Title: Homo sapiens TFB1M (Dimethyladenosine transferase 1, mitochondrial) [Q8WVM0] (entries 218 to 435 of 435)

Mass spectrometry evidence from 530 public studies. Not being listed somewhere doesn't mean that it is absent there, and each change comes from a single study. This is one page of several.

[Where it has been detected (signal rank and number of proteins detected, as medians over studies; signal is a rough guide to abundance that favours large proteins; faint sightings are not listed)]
H4 cells — no. 3300 of 5100 (1 study)
EBC-1 cells — no. 3900 of 7100 (1 study)
MDA-MB-231 cells — no. 3600 of 6000 (12 studies, middle half 2400 to 4200)
cardiac endothelial cells — no. 4200 of 8400 (1 study)
GSC456 glioblastoma stem cells — no. 3900 of 7000 (1 study)
kidney tubulointerstitium — no. 3800 of 6800 (1 study)
SNU-C5 cells (Homo sapiens with Escherichia coli) — no. 4400 of 9100 (1 study)
glioblastoma cells — no. 4300 of 8700 (2 studies, 3400 to 5300)
KG-1a cells — no. 3600 of 6000 (1 study)
MM.1S cells — no. 3900 of 6800 (5 studies, 2800 to 4700)
AGS cells — no. 3400 of 5300 (3 studies, 3100 to 3500)
JeKo-1 cells — no. 3500 of 5500 (1 study)
cultured adipocytes — no. 3600 of 6000 (1 study)
OCI-Ly1 cells — no. 4200 of 7900 (1 study)
A549 cells — no. 4000 of 7300 (16 studies, middle half 3700 to 4500)
liver endothelial cells — no. 4400 of 8400 (1 study)
Mono-Mac-6 cells — no. 3700 of 6000 (1 study)
Panc 10.05 cells — no. 3500 of 5500 (1 study)
germinal vesicle oocytes — no. 3700 of 6000 (1 study)
MCF7 cells — no. 4200 of 7900 (8 studies, middle half 4000 to 4500)
liver metastasis — no. 4000 of 7000 (1 study)
astrocytes — no. 3600 of 5600 (1 study)
THP-1 macrophages — no. 3600 of 5500 (3 studies, 2600 to 3600)
hTERT RPE-1 cells — no. 4300 of 7800 (2 studies, 3700 to 4800)
SNU-C5 cells — no. 4300 of 8000 (1 study)
lung adenocarcinoma cells — no. 4100 of 7100 (2 studies, 2900 to 5300)
HEL cells — no. 3600 of 5500 (1 study)
HFF-1 cells (Homo sapiens with Human betaherpesvirus 5) — no. 3500 of 5100 (1 study)
Burkitt lymphoma tumor — no. 3400 of 4900 (1 study)
1BR3-hTERT cells — no. 4200 of 7400 (1 study)
CD4+ CAR-T cells — no. 3500 of 5100 (1 study)
enteroids — no. 3900 of 6300 (1 study)
colorectal tumor — no. 4400 of 8000 (2 studies, 3700 to 5200)
liver sinusoidal endothelial cells — no. 4100 of 6800 (1 study)
left ventricle — no. 4000 of 6700 (2 studies, 4000 to 4100)
cancer cell lines — no. 4100 of 6900 (2 studies, 4000 to 4200)
pancreatic islets — no. 4100 of 6900 (1 study)
astrocytes (Homo sapiens with Human immunodeficiency virus 1 with Severe acute respiratory syndrome coronavirus 2) — no. 3700 of 5600 (1 study)
EGI-1 cells — no. 3800 of 5800 (1 study)
astrocytes (Homo sapiens with Severe acute respiratory syndrome coronavirus 2) — no. 3700 of 5600 (1 study)
LX-2 cells — no. 4300 of 7300 (2 studies, 4200 to 4400)
prefrontal cortex — no. 4600 of 8500 (1 study)
myocardium — no. 3900 of 6000 (1 study)
mobilized peripheral blood CD34+ cells — no. 4600 of 8300 (1 study)
heart left ventricle — no. 4200 of 6800 (2 studies, 2700 to 5600)
giant cell tumor of bone cells — no. 4300 of 7000 (1 study)
Kasumi-1 cells — no. 3900 of 5900 (1 study)
Hs 578T cells — no. 3900 of 5800 (1 study)
exocrine pancreas — no. 4200 of 6700 (1 study)
SD-1 cells — no. 3900 of 5700 (1 study)
jejunal enteroids — no. 4200 of 6700 (1 study)
tumor pericytes — no. 3800 of 5600 (1 study)
HFFF-TERT fibroblasts (Homo sapiens with Vaccinia virus) — no. 4400 of 7200 (1 study)
osteosarcoma cells — no. 4300 of 7100 (1 study)
HFFF-TERT fibroblasts — no. 4300 of 7000 (1 study)
GAMG cells — no. 4400 of 7400 (1 study)
RC-K8 cells — no. 4600 of 7800 (1 study)
lung — no. 4900 of 8800 (1 study)
RS4;11 cells — no. 4000 of 5800 (1 study)
kidney cortex — no. 4100 of 6200 (1 study)
BJ-5ta cells — no. 4300 of 6400 (1 study)
leukemic stem/progenitor cells — no. 4800 of 7800 (1 study)
U1 cells (Homo sapiens with Human immunodeficiency virus 1) — no. 4300 of 6400 (1 study)
BT-549 cells — no. 4700 of 7500 (1 study)
2-cell embryo — no. 4200 of 6100 (1 study)
LM2 cells — no. 4700 of 7400 (1 study)
SKOV3-IP1 cells — no. 4300 of 6300 (1 study)
Merkel cell carcinoma xenograft tumor (Homo sapiens with Mus musculus) — no. 5700 of 11000 (1 study)
LS1034 cells — no. 4900 of 7900 (1 study)
CD8+ CAR-T cells — no. 4400 of 6400 (1 study)
AML cells — no. 4600 of 6600 (1 study)
endothelial colony forming cells — no. 5100 of 8300 (1 study)
SW1990 cells — no. 4800 of 7000 (1 study)
NCI-H929 cells — no. 5300 of 8500 (1 study)
VCaP cells — no. 4900 of 7100 (1 study)
cholangiocytes — no. 5100 of 7500 (1 study)
JJN-3 cells — no. 5500 of 8400 (1 study)
iPSC-derived neural cells — no. 5500 of 8300 (1 study)
medulloblastoma — no. 5500 of 8200 (1 study)
mammary xenograft tumor (Homo sapiens with Mus musculus) — no. 5500 of 8100 (1 study)
NCI-H1975 cells — no. 5400 of 7900 (1 study)
medulloblastoma tumor — no. 5600 of 8300 (1 study)
ovarian tumor — no. 5900 of 8900 (1 study)
iPSC-derived dopaminergic neurons — no. 5900 of 8800 (1 study)

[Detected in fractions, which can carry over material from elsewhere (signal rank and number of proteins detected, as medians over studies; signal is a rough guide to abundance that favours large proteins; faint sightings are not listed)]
K562 cells, mitochondria — no. 170 of 3100 (1 study)
SH-SY5Y cells, mitochondria — no. 360 of 3000 (1 study)
HCT116 cells, mitochondria — no. 250 of 1000 (1 study)
HEK293T cells, mitochondria — no. 470 of 2700 (2 studies, 360 to 570)
K562 cells, mitochondria soluble fraction — no. 430 of 2200 (1 study)
MOLM-13 cells, mitochondria — no. 420 of 2100 (1 study)
HCT116 cells, nucleus — no. 990 of 4700 (1 study)
iPSC-derived cardiac fibroblast matrix, decellularized extracellular matrix — no. 1200 of 5700 (1 study)
HEK293 cells, mitochondria — no. 1100 of 4200 (3 studies, 350 to 1400)
PC-3 cells, membranes — no. 1400 of 4600 (1 study)
IMR-90 cells, insoluble fraction — no. 1900 of 7300 (1 study)

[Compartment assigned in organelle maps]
mitochondrion — U2OS cells, Flp-In 293 cells, MRC-5 cells, fibroblasts, HFFF2 cells, liver, HEK293 cells, SGBS adipocytes, THP-1 cells, CFBE41o- cells, A549 cells

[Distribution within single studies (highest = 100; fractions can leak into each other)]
pleura cancer cell lines 100, thyroid cancer cells 94, biliary tract cancer cell lines 88, liver cancer cell lines 75, down to stomach cancer cell lines 46
SK-BR-3 cells 100, HCC1937 cells 74, HCC1954 cells 70, HCC1569 cells 66, down to HCC70 cells 50
HCC1599 cells 100, MDA-MB-453 cells 80, HCC2157 cells 70, HCC1937 cells 66, down to SUM185PE cells 47
embryonic stem cells 100, embryoid bodies 69, foreskin fibroblasts 54
KOPN-8 cells cell surface 100, BEL-1 cells cell surface 83, RS4;11 cells cell surface 76, EBV B lymphoblastoid cells cell surface 44, down to BV-173 cells cell surface 30
A375 cells 100, SH-4 cells 85, SK-MEL-1 cells 57, G-361 cells 54, down to RPMI-7951 cells 29
SU.86.86 cells 100, TT cells 50, COR-L24 cells 46, KYSE-270 cells 40
HCT116 cells 100, HEK293T cells 76, U2OS cells 69, RPE1 cells 52
HepG2 cells 100, Hep3B cells 63, HuH-6 cells 48, PLC/PRF/5 cells 31, down to SNU-387 cells 10
K562 cells 100, SK-MEL-2 cells 95, Jurkat cells 69, SK-MEL-147 cells 59, down to NCI-H1975 cells 20
PANC-1 cells 100, HPAC cells 90, Panc 10.05 cells 77, SW1990 cells 37, down to AsPC-1 cells 28
HepG2 cells 100, Hep3B cells 63, Huh-6 cells 48, PLC/PRF/5 cells 31, down to SNU-387 cells 9
astrocytes membranes 100, GIN28 cells membranes 64, GIN31 cells membranes 37, GIN8 cells membranes 26
fractions of MDA-MB-231 cells: motile vesicles 100, blebbisomes 86, large extracellular vesicles 31, small extracellular vesicles 7

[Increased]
EBV infection (4 days) vs uninfected, in primary B cells isolated from human peripheral blood and cultured: 1.6× (n=3)
colorectal cancer tumor vs adjacent normal tissue, in colon tissue from colorectal cancer patients: 1.7× (n=45)
rosiglitazone vs solvent control, in adipocytes differentiated in culture from stromal vascular fraction cells of human subcutaneous adipose tissue: 2× (n=7)
HCMV infection (72 h) vs mock, in wild-type cells, in human HFF-1 foreskin fibroblasts: 1.5× (n=4)
HCMV infection (72 h) vs mock, in ZAP knockout cells, in human HFF-1 foreskin fibroblasts: 1.9× (n=4)
narciclasine (24 h) vs DMSO, in human HMC3 microglial cells: 1.5× (n=3)
iPSC 201B7 vs parental dermal fibroblasts, in human induced pluripotent stem cells 201B7 vs human dermal fibroblasts HDF1388 in culture: 7× (n=3)
day 3 of neuronal differentiation vs undifferentiated iPSCs, in human KOLF2.1J iPSCs differentiated into neurons in culture: 2× (n=5)
RUNX1 depletion vs control, in RNA-crosslinked protein interphase (OOPS) from human KU812 cells: 1.8× (n=3)
LNCaP prostate cancer cells vs benign RWPE-1 cells, both in MEM, in human LNCaP prostate cancer cells vs human RWPE-1 benign prostate epithelial cells: 1.6× (n=3)
tamoxifen-resistant (TAMR) cells with 4-hydroxytamoxifen vs parental cells in normal medium, in human MCF7 breast cancer cells: 1.6× (n=3)
PC3 prostate cancer cells vs benign RWPE-1 cells, both in MEM, in human PC3 prostate cancer cells vs human RWPE-1 benign prostate epithelial cells: 2× (n=3)
retinoic acid in 10% FBS for 6 days vs undifferentiated, in human SH-SY5Y neuroblastoma cells: 3.2× (n=3)
retinoic acid then retinoic acid plus TPA in 10% FBS for 6 days vs undifferentiated, in human SH-SY5Y neuroblastoma cells: 1.9× (n=3)
retinoic acid in 3% FBS for 6 days vs undifferentiated, in human SH-SY5Y neuroblastoma cells: 2.3× (n=3)
retinoic acid then retinoic acid plus TPA in 3% FBS for 6 days vs undifferentiated, in human SH-SY5Y neuroblastoma cells: 1.6× (n=3)
SW620 vs SW480 cells, in human SW620 colorectal adenocarcinoma cells vs human SW480 colorectal adenocarcinoma cells: 1.5× (n=3)
chronic vs acute stimulation at day 8, in in vitro stimulated primary human T cells: 2.1× (n=3)
MVA infection (12 h) vs mock-infected (12 h), in PMA-differentiated human THP-1 macrophages: 1.3× (n=2)

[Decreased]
CR-1-31-B (10 nM, 36 h) vs DMSO, in human A375 melanoma cells: 1.5× (n=4)
CR-1-31-B (10 nM, 36 h) vs DMSO, in BRAF-inhibitor-resistant human A375R melanoma cells selected with PLX4032: 1.7× (n=4)
osteogenic induction for 14 days vs growth medium (day 0), mock control cells, in human ASC/TERT1 adipose-derived mesenchymal stem cells carrying an empty vector: 1.8× (n=3)
IMT1 (48 h) vs untreated, in cultured human cancer cells: 2.4× (n=5)
IMT1 (96 h) vs untreated, in cultured human cancer cells: 2.9× (n=5)
day 25 vs day 0 of differentiation, in human cerebral organoids derived from stem cells: 1.5× (n=4)
day 43 vs day 0 of differentiation, in human cerebral organoids derived from stem cells: 1.8× (n=4)
day 70 vs day 0 of differentiation, in human cerebral organoids derived from stem cells: 1.9× (n=4)
day 120 vs day 0 of differentiation, in human cerebral organoids derived from stem cells: 2× (n=4)
cortical organoids (IDMA medium) vs undifferentiated iPSCs, in 10-week cortical organoids differentiated from human induced pluripotent stem cells vs human induced pluripotent stem cells (UCLiOO017-A-1 line): 1.8× (n=3)
GC7 vs untreated, in human DU145 prostate cancer cells: 3.8× (n=3)
embryoid bodies vs iPSCs, in embryoid bodies differentiated from human hi12 iPSCs vs human hi12 induced pluripotent stem cells: 1.7× (n=3)
embryoid body differentiation vs undifferentiated stem cells, in embryoid bodies differentiated from human HS980 embryonic stem cells vs human HS980 embryonic stem cells: 1.5× (n=3)
orthochromatic stage vs polychromatophilic stage, in FACS-sorted erythroid cells from in vitro differentiation of human CD34+ hematopoietic stem and progenitor cells: 1.6× (n=4)
AAV5 triple transfection (72 h) vs mock transfection, in human FreeStyle 293-F (HEK293) suspension cells: 1.5× (n=3)
COX6B1 knockout vs wild type, in human HEK293 cells: 1.7× (n=3)
chronic heat stress 39 °C for 4 days vs 37 °C, Hsp90α knockout, in human HEK293T cells: 1.6× (n=3)
chronic heat stress 39 °C for 4 days vs 37 °C, Hsp90β knockout, in human HEK293T cells: 1.6× (n=3)
elesclomol with CuCl2 vs vehicle (DMSO), in human HT-1080 fibrosarcoma cells: 1.4× (n=3)
DMAG-17 (3 days) vs untreated, in proliferative early-passage human IMR90 lung fibroblasts: 1.5× (n=3)
day 1 vs day 0 of neuronal differentiation, in H9 human embryonic stem cells differentiating into induced neurons by NGN2 induction: 1.8× (n=2)
day 2 vs day 0 of neuronal differentiation, in H9 human embryonic stem cells differentiating into induced neurons by NGN2 induction: 2× (n=2)
day 4 vs day 0 of neuronal differentiation, in H9 human embryonic stem cells differentiating into induced neurons by NGN2 induction: 2.2× (n=2)
day 6 vs day 0 of neuronal differentiation, in H9 human embryonic stem cells differentiating into induced neurons by NGN2 induction: 3.1× (n=2); this study has 3 more such comparisons
day 7 of neuronal induction vs undifferentiated iPSCs, in human iPSC-derived cells carrying doxycycline-inducible NGN2, cultured feeder-free: 1.6× (n=3)
day 14 of neuronal induction vs undifferentiated iPSCs, in human iPSC-derived cells carrying doxycycline-inducible NGN2, cultured feeder-free: 1.8× (n=3)
Crohn's disease vs healthy control, in intestinal biopsies (ileum or colon) from newly diagnosed, treatment-naive patients and healthy controls: 1.7× (n=67)
pro-fibrotic conditions (no bFGF, higher seeding density) vs control (bFGF), in decellularized extracellular matrix deposited by iPSC-derived cardiac fibroblasts: 1.8× (n=3)
passage 0 vs day 17 of differentiation, in human induced pluripotent stem cells differentiated into keratinocytes in culture: 1.6× (n=5)
day 10 of neuronal differentiation vs undifferentiated iPSCs, in human KOLF2.1J iPSCs differentiated into neurons in culture: 2× (n=5)
day 14 of neuronal differentiation vs undifferentiated iPSCs, in human KOLF2.1J iPSCs differentiated into neurons in culture: 4.1× (n=5)
day 21 of neuronal differentiation vs undifferentiated iPSCs, in human KOLF2.1J iPSCs differentiated into neurons in culture: 3.7× (n=5)
apical-out suspension culture vs Matrigel culture, both in differentiation medium for 6 days, in human jejunal enteroids derived from adult stem cells: 3× (n=4)
PMA vs untreated, in SNORD91A-inactivated cells, in human K562 cells with SNORD91A gene inactivated: 2× (n=4)
ATP6V1E1 knockdown vs non-targeting control, in lysosomes isolated by Lyso-IP from human K562 CRISPRi cells (total lysosomal extract): 1.5× (n=3)
LIN28A overexpression vs empty vector, in human K562 cells stably transduced with a lentiviral vector: 1.3× (n=3)
day 15 of differentiation vs day 0, wild type, in human LUHMES cells differentiated towards neurons in culture: 2.9× (n=3)
TGF-β1 (10 days) vs untreated, in human MCF10A cells: 1.5× (n=2)
cisplatin-resistant vs cisplatin-sensitive, in human MDA-MB-231 triple-negative breast cancer cells: 1.8× (n=3)
palbociclib (7 days) vs DMSO, serum-free medium for the last 24 h, in human MDA-MB-231 breast cancer cells: 1.3× (n=3)
TR-57 (150 nM, 48 h) vs DMSO vehicle, in human MDA-MB-231 triple-negative breast cancer cells: 2.7× (n=11)
500 nM brequinar (7 days) vs DMSO, in human PaTu-8902 pancreatic cancer cells: 1.4× (n=3)
5 uM brequinar (7 days) vs DMSO, in human PaTu-8902 pancreatic cancer cells: 1.9× (n=3)
STAU1 knockdown vs control, in human RD embryonal rhabdomyosarcoma cells: 1.7× (n=3)
day 3 vs day 0 of neuronal induction, 2D culture, in human ReNcell neural stem cells differentiated into neurons: 2.5× (n=2)
day 8 vs day 0 of neuronal induction, 2D culture, in human ReNcell neural stem cells differentiated into neurons: 2.6× (n=2)
day 18 vs day 0 of neuronal induction, 2D culture, in human ReNcell neural stem cells differentiated into neurons: 2× (n=2)
day 3 vs day 0 of neuronal induction, 3D culture, in human ReNcell neural stem cells differentiated into neurons: 1.9× (n=2); this study has 2 more such comparisons
10 µM TBBPA vs DMSO (8 days), in in vitro differentiated human SGBS adipocytes: 2.5× (n=4)
differentiated vs undifferentiated, wild type, in human SH-SY5Y neuroblastoma cells: 1.7× (n=3)
500 nM decitabine vs untreated, in human SKOV3-IP1 ovarian cancer cells: 3× (n=3)
8 days vs 0 min of differentiation, in human pluripotent stem cells differentiating into cerebral organoids: 1.3× (n=4)
MZ1-resistant vs parental, in human SUM159 breast cancer cells: 1.8× (n=4)
oxaliplatin vs untreated, both with OGT knockdown, in human SW620 colorectal cancer cells: quantified only in siOGT (n=3)
DON vs untreated, in human U1 promonocytic cells latently infected with HIV-1: 1.5× (n=3)
DON plus prostratin vs untreated, in human U1 promonocytic cells latently infected with HIV-1: 1.5× (n=3)
10 µM L41 (72 h) vs untreated, in human U251 glioblastoma cells: 1.8× (n=3)
temozolomide for 6 days vs untreated, in human U251 glioblastoma cells under continuous temozolomide treatment: 1.5× (n=5)
temozolomide for 10 days vs untreated, in human U251 glioblastoma cells under continuous temozolomide treatment: 1.5× (n=5)
DON vs untreated, in human U937 promonocytic cells: 1.3× (n=3)
reconditioning with whole blood vs decellularized, in tissue-engineered human veins: 1.6× (n=15)
TA shRNA knockdown vs no knockdown, both with doxycycline for 9 days, in human WaGa Merkel cell carcinoma cells: 1.6× (n=3)
TA shRNA knockdown vs wild type (10 days), in human WaGa Merkel cell carcinoma cells: 1.8× (n=3)
aging vs control, in human WI-38 fibroblast cells: 2.1×

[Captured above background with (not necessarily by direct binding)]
anti-PP4C vs IgG, control shRNA, in immunoprecipitates from human 59M ovarian cancer cells: quantified only in ctrl PP4C IP (n=3)
HA-SARS-CoV ORF8 pull-down vs control pull-down, in anti-HA pull-downs from human A549 cells expressing HA-tagged viral proteins: 3.4× (n=4)
HA-SARS-CoV ORF9b pull-down vs control pull-down, in anti-HA pull-downs from human A549 cells expressing HA-tagged viral proteins: 2.5× (n=4)
NCAP-GFP-His pull-down vs GFP-His alone, both untreated, in anti-His pull-downs from human A549 lung carcinoma cells transfected with GFP-His-tagged constructs: 2.1× (n=3)
2'MOE phosphorothioate SSO pull-down vs beads alone, in streptavidin bead pull-downs from lysates of differentiated human KM571 muscle cells: quantified only in 2'MOE SSO (n=3)
FLAG-MAPK1 pull-down vs empty vector pull-down, in anti-FLAG pull-downs from human HCT116 colon cancer cells: 2.1× (n=6)
RPS3A-GFP pull-down vs untagged control, in anti-GFP pull-downs from human HCT116 cells: 2.8× (n=3)
UV crosslinked vs non-crosslinked, in poly(A) RNA-bound proteins from mitochondria isolated from 4-thiouridine-labelled human HEK293e cells: quantified only in crosslinked (n=3)
G73,74A FUBI-eS30-StHA pull-down vs HASt-GFP pull-down, in StrepTactin pull-downs from human HEK293 Flp-In T-REx cells: quantified only in G73,74A mutant (n=3)
G74V FUBI-eS30-StHA pull-down vs HASt-GFP pull-down, in StrepTactin pull-downs from human HEK293 Flp-In T-REx cells: quantified only in G74V mutant (n=3)
MTS-APEX2 labelling pull-down vs negative control, in streptavidin pull-downs of biotin-labelled proteins from human HEK293 cells expressing mitochondrial matrix-targeted APEX2: 14× (n=3)
anti-SSBP1 antibody vs control IgG, in antibody-guided proximity-labeling pull-downs from human HEK293T cells: 9.1× (n=3)
anti-TOMM20 antibody vs control IgG, in antibody-guided proximity-labeling pull-downs from human HEK293T cells: 4.6× (n=3)
CEP70 CC1-2 fragment pull-down vs RAF1 control pull-down, in anti-FLAG pull-downs from human HEK293T cells transfected with N-terminal Strep-Flag-tagged constructs: quantified only in CEP70 CC1-2 (n=6)
FLAG-SpCas9 wild type pull-down vs FLAG empty vector, in anti-FLAG pull-downs from human HEK293T cells: quantified only in Cas9 WT (n=3)
FLAG-MAPK1 pull-down vs empty vector pull-down, in anti-FLAG pull-downs from human HKE3 colon cancer cells: 3.6× (n=6)
poly(I:C) vs poly(C), in nucleic acid affinity pull-downs from lysates of human THP-1 cells: 5.5× (n=4)
surface-biotinylated capture vs control capture, normoxia, in streptavidin pull-downs from human U87MG glioma cells: quantified only in Surface normoxia (n=3)

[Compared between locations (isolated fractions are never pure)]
nucleus vs cytosol, resting cells, in Homo sapiens CD4+ T cells: 10× higher (n=3)
foreskin fibroblasts vs HS980 embryonic stem cells, in Homo sapiens: 1.8× lower (n=3)
HCT116 vs HCT15 cells, both with BSA vehicle, in Homo sapiens: 3.1× higher (n=6)
microsomes vs cell lysate, in human HEK293T cells expressing cleavable epitope-tagged REEP5: 1.8× lower (n=3)
HepG2 cells vs PH5CH hepatocytes, in Homo sapiens: 3.1× higher (n=3)
HUVECs vs iPSCs, in Homo sapiens: 2.6× lower (n=3)
MoVes vs small EVs, in extracellular vesicles from human MDA-MB-231 breast cancer cells: 16× higher (n=3)